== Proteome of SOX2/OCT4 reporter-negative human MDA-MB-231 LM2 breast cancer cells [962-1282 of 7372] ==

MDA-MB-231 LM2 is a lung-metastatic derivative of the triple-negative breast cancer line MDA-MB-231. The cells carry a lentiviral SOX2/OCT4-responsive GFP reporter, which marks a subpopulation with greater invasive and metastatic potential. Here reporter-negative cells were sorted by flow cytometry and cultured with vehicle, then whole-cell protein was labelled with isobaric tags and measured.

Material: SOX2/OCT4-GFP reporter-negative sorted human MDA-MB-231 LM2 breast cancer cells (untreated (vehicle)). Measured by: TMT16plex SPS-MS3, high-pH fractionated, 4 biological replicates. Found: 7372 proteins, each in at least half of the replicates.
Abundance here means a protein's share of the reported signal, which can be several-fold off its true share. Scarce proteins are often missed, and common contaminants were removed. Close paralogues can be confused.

rank	gene	protein_name	abundance (%)
962	RPL28	60S ribosomal protein L28	0.026
963	BCAP31	B-cell receptor-associated protein 31	0.026
964	PHB	Epididymis luminal protein 215	0.026
965	SDCBP	Syndecan binding protein (Syntenin), isoform CRA_a	0.026
966	BYSL	Bystin	0.026
967	CENPE	Centromere-associated protein E	0.026
968	ELAC2	cDNA FLJ56150, highly similar to Zinc phosphodiesterase ELAC protein 2	0.026
969	KDM5C	Lysine-specific demethylase 5C	0.026
970	RACGAP1	Rac GTPase activating protein 1, isoform CRA_a	0.026
971	A0A384MTY2	Epididymis secretory sperm binding protein	0.026
972	BUB1B	Mitotic checkpoint serine/threonine-protein kinase BUB1 beta	0.026
973	HELLS	Lymphoid-specific helicase	0.026
974	YWHAB	14-3-3 protein beta/alpha	0.026
975	PSMD5	cDNA FLJ76282, highly similar to Homo sapiens proteasome (prosome, macropain) 26S subunit, non-ATPase, 5 (PSMD5), mRNA	0.026
976	PSMD14	26S proteasome non-ATPase regulatory subunit 14	0.026
977	RSL1D1	Ribosomal L1 domain-containing protein 1	0.026
978	PTPRE	Receptor-type tyrosine-protein phosphatase	0.026
979	PIK3C2A	Phosphatidylinositol-4-phosphate 3-kinase, catalytic subunit type 2 alpha	0.026
980	RASAL2	Ras GTPase-activating protein nGAP	0.026
981	UTP14A	U3 small nucleolar RNA-associated protein 14 homolog A	0.026
982	ALDH7A1	Alpha-aminoadipic semialdehyde dehydrogenase	0.026
983	PABPC4	Polyadenylate-binding protein	0.026
984	GSTM3	Glutathione S-transferase Mu 3	0.026
985	DPP9	Dipeptidyl peptidase 9	0.026
986	TCEA1	Transcription elongation factor A protein 1	0.026
987	DHX16	DBP2 protein	0.026
988	KIF20A	Kinesin-like protein KIF20A	0.026
989	SUGT1	Protein SGT1 homolog	0.026
990	EPS15	Epidermal growth factor receptor substrate 15	0.026
991	MICAL2	[F-actin]-monooxygenase MICAL2	0.026
992	CCDC93	Coiled-coil domain-containing protein 93	0.026
993	NCEH1	Arylacetamide deacetylase-like 1	0.026
994	ARMC6	Armadillo repeat-containing protein 6	0.026
995	GPHN	Gephyrin	0.026
996	CUX1	Homeobox protein cut-like 1	0.026
997	USP14	Ubiquitin carboxyl-terminal hydrolase 14	0.026
998	LUC7L3	cDNA FLJ77715, highly similar to Homo sapiens cisplatin resistance-associated overexpressed protein(LUC7A), mRNA	0.026
999	SAE1	SUMO-1 activating enzyme subunit 1, isoform CRA_b	0.026
1000	MYL12A	Myosin regulatory light chain 12A	0.026
1001	SPAG5	Sperm-associated antigen 5	0.026
1002	PHGDH	D-3-phosphoglycerate dehydrogenase	0.026
1003	SAMD9	Sterile alpha motif domain-containing protein 9	0.026
1004	TBC1D15	TBC1 domain family member 15	0.026
1005	AP1B1	AP-1 complex subunit beta-1	0.026
1006	GBP1	Guanylate binding protein 1	0.026
1007	REXO2	Oligoribonuclease, mitochondrial	0.026
1008	GLRX3	Glutaredoxin-3	0.026
1009	FUBP1	Far upstream element-binding protein 1	0.026
1010	SCRN1	Secernin 1	0.026
1011	PSMD12	26S proteasome non-ATPase regulatory subunit 12	0.026
1012	KDELC2	KDEL (Lys-Asp-Glu-Leu) containing 2, isoform CRA_a	0.026
1013	PPP4R1	Serine/threonine-protein phosphatase 4 regulatory subunit 1	0.026
1014	GOLGA2	Golgin subfamily A member 2	0.025
1015	PPA2	Inorganic pyrophosphatase 2, mitochondrial	0.025
1016	UGDH	UDP-glucose 6-dehydrogenase	0.025
1017	ADAM9	Disintegrin and metalloproteinase domain-containing protein 9	0.025
1018	SEC63	SEC63-like (S. cerevisiae)	0.025
1019	MTA2	Metastasis associated 1 family, member 2, isoform CRA_a	0.025
1020	RUVBL2	RuvB-like 2	0.025
1021	ANXA3	Annexin A3	0.025
1022	UBR2	E3 ubiquitin-protein ligase UBR2	0.025
1023	SBNO1	Protein strawberry notch homolog 1	0.025
1024	PFDN2	Prefoldin subunit 2	0.025
1025	CKAP2	Cytoskeleton-associated protein 2	0.025
1026	NCOA4	Nuclear receptor coactivator 4	0.025
1027	RPRD2	Regulation of nuclear pre-mRNA domain-containing protein 2	0.025
1028	AKT1	RAC-alpha serine/threonine-protein kinase	0.025
1029	C3	Complement C3	0.025
1030	BRD4	Bromodomain-containing protein 4	0.025
1031	KIFC1	Kinesin-like protein KIFC1	0.025
1032	MAPRE1	Microtubule-associated protein RP/EB family member 1	0.025
1033	RAB7A	Ras-related protein Rab-7a	0.025
1034	CHMP4B	Charged multivesicular body protein 4b	0.025
1035	EFHD2	EF-hand domain family, member D2, isoform CRA_a	0.025
1036	RO60	RNA-binding protein RO60	0.025
1037	CPD	Carboxypeptidase D	0.025
1038	FAM120B		0.025
1039	TBCD	Tubulin-specific chaperone D	0.025
1040	RPL24	Epididymis secretory protein Li 310	0.025
1041	FMC1	Protein FMC1 homolog	0.025
1042	EIF2S1	Eukaryotic translation initiation factor 2 subunit 1	0.025
1043	XAB2	Pre-mRNA-splicing factor SYF1	0.025
1044	TTK	Dual specificity protein kinase TTK	0.025
1045	KIF1B	Kinesin-like protein KIF1B	0.025
1046	SCYL2	SCY1-like protein 2	0.025
1047	RDX	Radixin	0.025
1048	CSTF3	Cleavage stimulation factor subunit 3	0.025
1049	SPAG1	Sperm associated antigen 1, isoform CRA_b	0.025
1050	ACSL5	Long-chain-fatty-acid--CoA ligase 5	0.025
1051	TBL3	Transducin beta-like protein 3	0.025
1052	AIFM1	Apoptosis-inducing factor 1, mitochondrial	0.025
1053	BCLAF1	Bcl-2-associated transcription factor 1	0.025
1054	IFIT5	Interferon-induced protein with tetratricopeptide repeats 5	0.025
1055	PDXDC1	Pyridoxal-dependent decarboxylase domain-containing protein 1	0.025
1056	TMX3	Protein disulfide-isomerase TMX3	0.025
1057	NMD3	60S ribosomal export protein NMD3	0.025
1058	GNE	UDP-N-acetylglucosamine-2-epimerase / N-acetylmannosamine kinase	0.025
1059	FAM50A	Protein FAM50A	0.025
1060	TSG101	Tumor susceptibility gene 101 protein	0.025
1061	DDX39A	ATP-dependent RNA helicase DDX39A	0.025
1062	EHD4	EH domain-containing protein 4	0.025
1063	AGPS	Alkyldihydroxyacetonephosphate synthase, peroxisomal	0.025
1064	USP47	Ubiquitin carboxyl-terminal hydrolase 47	0.025
1065	SF3A3	cDNA FLJ46581 fis, clone THYMU3043200, highly similar to Splicing factor 3A subunit 3	0.025
1066	LONP1	Lon protease homolog, mitochondrial	0.025
1067	RAPGEF6	HCG1981012, isoform CRA_b	0.025
1068	KYAT3	Kynurenine--oxoglutarate transaminase 3	0.025
1069	PSMD6	26S proteasome non-ATPase regulatory subunit 6	0.025
1070	DARS1	Aspartate--tRNA ligase, cytoplasmic	0.025
1071	GPD2	Glycerol-3-phosphate dehydrogenase, mitochondrial	0.025
1072	RPN2	Dolichyl-diphosphooligosaccharide--protein glycosyltransferase subunit 2	0.024
1073	USP39	Ubiquitin carboxyl-terminal hydrolase 39	0.024
1074	NEDD4L	E3 ubiquitin-protein ligase NEDD4-like	0.024
1075	PACSIN2	Protein kinase C and casein kinase substrate in neurons protein 2	0.024
1076	RBBP6	E3 ubiquitin-protein ligase RBBP6	0.024
1077	RASA1	cDNA FLJ59756, highly similar to Ras GTPase-activating protein 1	0.024
1078	NAPA	Alpha-soluble NSF attachment protein	0.024
1079	NAA25	N-alpha-acetyltransferase 25, NatB auxiliary subunit	0.024
1080	CAT	Catalase	0.024
1081	TRIM16	cDNA, FLJ95381, Homo sapiens tripartite motif-containing 16 (TRIM16), mRNA	0.024
1082	SRGAP2	SLIT-ROBO Rho GTPase-activating protein 2	0.024
1083	SEC24D	cDNA FLJ10528 fis, clone NT2RP2000943, highly similar to Protein transport protein Sec24D	0.024
1084	PPIH	Peptidyl-prolyl cis-trans isomerase H	0.024
1085	NCAPG2	cDNA FLJ34689 fis, clone MESAN2000815, highly similar to Homo sapiens leucine zipper protein 5 (LUZP5), mRNA	0.024
1086	PPIP5K2	Inositol hexakisphosphate and diphosphoinositol-pentakisphosphate kinase 2	0.024
1087	DDX50	ATP-dependent RNA helicase DDX50	0.024
1088	APBB1IP	Amyloid beta A4 precursor protein-binding family B member 1-interacting protein	0.024
1089	BLMH	Bleomycin hydrolase	0.024
1090	SETD2	Histone-lysine N-methyltransferase SETD2	0.024
1091	ACOT7	Cytosolic acyl coenzyme A thioester hydrolase	0.024
1092	WDR36	WD repeat-containing protein 36	0.024
1093	NAV3	Neuron navigator 3	0.024
1094	EIF2S3	Eukaryotic translation initiation factor 2 subunit 3	0.024
1095	BTF3	Transcription factor BTF3	0.024
1096	BCR	Breakpoint cluster region protein	0.024
1097	PSME1	PSME1 protein	0.024
1098	PRMT5	Protein arginine N-methyltransferase 5	0.024
1099	CAPN1	Calpain-1 catalytic subunit	0.024
1100	SRPRA	Signal recognition particle receptor subunit alpha	0.024
1101	PRC1	Protein regulator of cytokinesis 1, isoform CRA_e	0.024
1102	FAM111A	Serine protease FAM111A	0.024
1103	RRP1B	Ribosomal RNA processing protein 1 homolog B	0.024
1104	SEC23A	Protein transport protein Sec23A	0.024
1105	KRI1		0.024
1106	UNC13D	Protein unc-13 homolog D	0.024
1107	HTT	Huntingtin	0.024
1108	SEPT11	Septin-11	0.024
1109	CDC5L	cDNA FLJ16777 fis, clone BRHIP2029567, highly similar to Cell division cycle 5-like protein	0.024
1110	SMARCA1	SMARCA1 protein	0.024
1111	KPNA6	Importin subunit alpha	0.024
1112	DICER1	Endoribonuclease Dicer	0.024
1113	TFIP11	Tuftelin-interacting protein 11	0.024
1114	MRTO4	mRNA turnover protein 4 homolog	0.024
1115	PARK7	Epididymis secretory sperm binding protein Li 67p	0.024
1116	USP19	Ubiquitin carboxyl-terminal hydrolase 19	0.024
1117	RPSA	40S ribosomal protein SA	0.024
1118	COPS2	COP9 signalosome complex subunit 2	0.024
1119	UPF2	Regulator of nonsense transcripts 2	0.024
1120	GNAS	GNAS complex locus isoform 1	0.024
1121	RANBP3	Ran-binding protein 3	0.024
1122	STRN3	Striatin-3	0.024
1123	ZC3H18	cDNA FLJ61387, highly similar to Homo sapiens conserved nuclear protein NHN1 (NHN1), mRNA	0.024
1124	IL6ST	Interleukin-6 receptor subunit beta	0.024
1125	RNH1	Ribonuclease/angiogenin inhibitor 1, isoform CRA_a	0.024
1126	ACTR10	Actin-related protein 10	0.024
1127	TASOR	Protein TASOR	0.024
1128	MMS19	MMS19 nucleotide excision repair protein homolog	0.024
1129	FANCI	Fanconi anemia group I protein	0.024
1130	TES	Testin	0.023
1131	KIF23	Kinesin-like protein KIF23	0.023
1132	CNOT10	CCR4-NOT transcription complex subunit 10	0.023
1133	UBXN1	UBX domain-containing protein 1	0.023
1134	RPLP2	Large ribosomal subunit protein P2	0.023
1135	NBAS	NBAS subunit of NRZ tethering complex	0.023
1136	SIPA1L3	Signal-induced proliferation-associated 1-like protein 3	0.023
1137	UBE4B	Ubiquitin conjugation factor E4 B	0.023
1138	KMT2A	Histone-lysine N-methyltransferase 2A	0.023
1139	DIP2B	Disco-interacting protein 2 homolog B	0.023
1140	SPTLC2	Serine palmitoyltransferase, long chain base subunit 2, isoform CRA_a	0.023
1141	GNL2	Nucleolar GTP-binding protein 2	0.023
1142	ILKAP	Integrin-linked kinase-associated serine/threonine phosphatase 2C	0.023
1143	LZTFL1	Leucine zipper transcription factor-like protein 1	0.023
1144	CIRBP	Cold-inducible RNA-binding protein	0.023
1145	DDX54	ATP-dependent RNA helicase DDX54	0.023
1146	DDX10	Probable ATP-dependent RNA helicase DDX10	0.023
1147	HIP1R	Huntingtin-interacting protein 1-related protein	0.023
1148	RUFY2	RUN and FYVE domain-containing protein 2	0.023
1149	PRKAR1A	cAMP-dependent protein kinase type I-alpha regulatory subunit	0.023
1150	RTN4	Reticulon-4	0.023
1151	RBM26	RNA-binding protein 26	0.023
1152	IRGQ	Immunity-related GTPase family Q protein	0.023
1153	BAZ1B	Tyrosine-protein kinase BAZ1B	0.023
1154	BAG6	Large proline-rich protein BAG6	0.023
1155	CTNNBL1	Beta-catenin-like protein 1	0.023
1156	HGS	Hepatocyte growth factor-regulated tyrosine kinase substrate	0.023
1157	ZNF280C	Zinc finger protein 280C	0.023
1158	NAA50	N-alpha-acetyltransferase 50	0.023
1159	PKN2	Serine/threonine-protein kinase N2	0.023
1160	PFDN6	Prefoldin subunit 6	0.023
1161	CDK12	Cyclin-dependent kinase 12	0.023
1162	WDR33	pre-mRNA 3' end processing protein WDR33	0.023
1163	PPWD1	Peptidylprolyl isomerase domain and WD repeat-containing protein 1	0.023
1164	AKR1A1	Aldo-keto reductase family 1 member A1	0.023
1165	PIK3R1	Phosphatidylinositol 3-kinase regulatory subunit alpha	0.023
1166	DHX38	Pre-mRNA-splicing factor ATP-dependent RNA helicase PRP16	0.023
1167	ECT2	Protein ECT2	0.023
1168	CCN1	CCN family member 1	0.023
1169	MCMBP	Mini-chromosome maintenance complex-binding protein	0.023
1170	DCPS	Decapping enzyme, scavenger	0.023
1171	PWP2	Uncharacterized protein	0.023
1172	EIF3F	Eukaryotic translation initiation factor 3 subunit F	0.023
1173	MARCKS	Myristoylated alanine-rich C-kinase substrate	0.023
1174	USP8	cDNA FLJ76940, highly similar to Homo sapiens ubiquitin specific peptidase 8 (USP8), mRNA	0.023
1175	RECQL	ATP-dependent DNA helicase Q1	0.023
1176	PACS1	Phosphofurin acidic cluster sorting protein 1, isoform CRA_a	0.023
1177	OCRL	Inositol polyphosphate 5-phosphatase OCRL	0.023
1178	PRKAG1	5'-AMP-activated protein kinase subunit gamma-1	0.023
1179	TMEM2	Transmembrane protein 2, isoform CRA_b	0.023
1180	CASP4	Caspase-4	0.023
1181	DRG1	Developmentally-regulated GTP-binding protein 1	0.023
1182	OGFR	Opioid growth factor receptor	0.023
1183	PSME2	Cell migration-inducing protein 22	0.023
1184	RPS18	Small ribosomal subunit protein uS13	0.023
1185	TLE3	Transducin-like enhancer protein 3	0.023
1186	OGDH	2-oxoglutarate dehydrogenase complex component E1	0.023
1187	LACTB2	Endoribonuclease LACTB2	0.023
1188	PLS1	Plastin-1	0.023
1189	MDH1	Malate dehydrogenase, cytoplasmic	0.023
1190	ASPH	Aspartyl/asparaginyl beta-hydroxylase	0.023
1191	HERC5	E3 ISG15--protein ligase HERC5	0.023
1192	MAP4K5	Mitogen-activated protein kinase kinase kinase kinase	0.023
1193	SSR1	Translocon-associated protein subunit alpha	0.023
1194	ABR	Active breakpoint cluster region-related protein	0.023
1195	PARG	Poly (ADP-ribose) glycohydrolase	0.023
1196	TBCE	Tubulin-specific chaperone E	0.023
1197	DNAJC3	DnaJ homolog subfamily C member 3	0.023
1198	PTPN12	Tyrosine-protein phosphatase non-receptor type 12	0.023
1199	SART1	U4/U6.U5 tri-snRNP-associated protein 1	0.023
1200	ARHGDIB	cDNA, FLJ92068, highly similar to Homo sapiens Rho GDP dissociation inhibitor (GDI) beta (ARHGDIB),mRNA	0.023
1201	AKT3	RAC-gamma serine/threonine-protein kinase	0.023
1202	EHD2	EH-domain containing 2, isoform CRA_a	0.023
1203	TTC1	Tetratricopeptide repeat protein 1	0.023
1204	CBR1	Carbonyl reductase [NADPH] 1	0.023
1205	KIF13B	Kinesin-like protein KIF13B	0.023
1206	TNPO2	Transportin 2 (Importin 3, karyopherin beta 2b), isoform CRA_b	0.023
1207	FLOT2	HCG1998851, isoform CRA_c	0.023
1208	YTHDC2	3'-5' RNA helicase YTHDC2	0.023
1209	GTF3C4	General transcription factor 3C polypeptide 4	0.023
1210	ENO2	ENO2 protein	0.023
1211	PRPF3	cDNA, FLJ93335, highly similar to Homo sapiens PRP3 pre-mRNA processing factor 3 homolog (yeast) (PRPF3), mRNA	0.023
1212	VAPA	Vesicle-associated membrane protein-associated protein A	0.023
1213	BPNT1	Epididymis luminal protein 20	0.023
1214	TRIM56	E3 ubiquitin-protein ligase TRIM56	0.023
1215	ARHGAP12	ARHGAP12	0.023
1216	DRG2	Developmentally-regulated GTP-binding protein 2	0.022
1217	UBR1	E3 ubiquitin-protein ligase UBR1	0.022
1218	RAB2A	RAB2, member RAS oncogene family, isoform CRA_a	0.022
1219	RPTOR	Regulatory-associated protein of mTOR	0.022
1220	RIOX2	Ribosomal oxygenase 2	0.022
1221	TNIP1	cDNA FLJ51936, highly similar to Nef-associated factor 1	0.022
1222	CUL7	cDNA FLJ76468, highly similar to Homo sapiens cullin 7 (CUL7), mRNA	0.022
1223	STK4	Serine/threonine-protein kinase 4	0.022
1224	PSMD7	26S proteasome non-ATPase regulatory subunit 7	0.022
1225	SPECC1	Cytospin-B	0.022
1226	AP1M1	cDNA FLJ14622 fis, clone NT2RP2000147, highly similar to Adaptor-related protein complex 1 mu-1 subunit	0.022
1227	EIF6	Eukaryotic translation initiation factor 6	0.022
1228	MDH2	Malate dehydrogenase	0.022
1229	DPP3	Dipeptidyl peptidase 3	0.022
1230	LRPAP1	Alpha-2-macroglobulin receptor-associated protein	0.022
1231	FBL	FBL protein	0.022
1232	UBE3C	Ubiquitin-protein ligase E3C	0.022
1233	HEATR3	HEAT repeat-containing protein 3	0.022
1234	ITPRID2	Protein ITPRID2	0.022
1235	ARIH1	E3 ubiquitin-protein ligase ARIH1	0.022
1236	AFG3L2	Mitochondrial inner membrane m-AAA protease component AFG3L2	0.022
1237	USP28	Ubiquitin carboxyl-terminal hydrolase 28	0.022
1238	TMED10	Transmembrane emp24 domain-containing protein 10	0.022
1239	TCERG1	Transcription elongation regulator 1	0.022
1240	EPG5	Ectopic P granules protein 5 homolog	0.022
1241	FEN1	Flap endonuclease 1	0.022
1242	NIT2	Omega-amidase NIT2	0.022
1243	FDFT1	Squalene synthase	0.022
1244	HBS1L	HBS1-like (S. cerevisiae)	0.022
1245	PPP4R3A	Serine/threonine-protein phosphatase 4 regulatory subunit 3A	0.022
1246	RAD21	Double-strand-break repair protein rad21 homolog	0.022
1247	HMGB3	High mobility group protein B3	0.022
1248	ERCC3	General transcription and DNA repair factor IIH helicase/translocase subunit XPB	0.022
1249	BAIAP2	BAR/IMD domain-containing adapter protein 2	0.022
1250	ALYREF	THO complex subunit 4	0.022
1251	CGAS	Cyclic GMP-AMP synthase	0.022
1252	USP10	Ubiquitin carboxyl-terminal hydrolase 10	0.022
1253	AP2M1	AP-2 complex subunit mu	0.022
1254	RPS5	40S ribosomal protein S5	0.022
1255	UHRF1	E3 ubiquitin-protein ligase UHRF1	0.022
1256	AGO2	Protein argonaute-2	0.022
1257	ITSN2	Intersectin 2	0.022
1258	AURKA	cDNA, FLJ93192, highly similar to Homo sapiens serine/threonine kinase 6 (STK6), mRNA	0.022
1259	ATXN10	Ataxin-10	0.022
1260	A0A384MTQ5	Epididymis secretory sperm binding protein	0.022
1261	HECTD3	E3 ubiquitin-protein ligase HECTD3	0.022
1262	WDR5	WD repeat-containing protein 5	0.022
1263	MAD1L1	Mitotic spindle assembly checkpoint protein MAD1	0.022
1264	PKN1	Serine/threonine-protein kinase N1	0.022
1265	PICALM	cDNA FLJ75056, highly similar to Homo sapiens phosphatidylinositol binding clathrin assembly protein (PICALM), mRNA	0.022
1266	CDCP1	CUB domain containing protein 1, isoform CRA_a	0.022
1267	SGTA	Small glutamine-rich tetratricopeptide repeat-containing protein alpha	0.022
1268	EBNA1BP2	Probable rRNA-processing protein EBP2	0.022
1269	XPNPEP1	Xaa-Pro aminopeptidase 1	0.022
1270	STK38	Non-specific serine/threonine protein kinase	0.022
1271	PRRC2B	Protein PRRC2B	0.022
1272	ABCD3	ATP-binding cassette sub-family D member 3	0.022
1273	HPRT1	Hypoxanthine phosphoribosyltransferase	0.022
1274	WDR11	cDNA, FLJ96114, highly similar to Homo sapiens bromodomain and WD repeat domain containing 2 (BRWD2), mRNA	0.022
1275	EXOC5	Exocyst complex component 5	0.022
1276	ACAT2	Acetyl-CoA acetyltransferase, cytosolic	0.022
1277	ITCH	E3 ubiquitin-protein ligase Itchy homolog	0.022
1278	LNPEP	cDNA, FLJ94965, highly similar to Homo sapiens leucyl/cystinyl aminopeptidase (LNPEP), mRNA	0.022
1279	ATAD2	ATPase family, AAA domain containing 2, isoform CRA_c	0.022
1280	RANBP6	Ran-binding protein 6	0.022
1281	CHAMP1	Chromosome alignment-maintaining phosphoprotein 1	0.022
1282	A0A384MEE7	Epididymis secretory sperm binding protein	0.022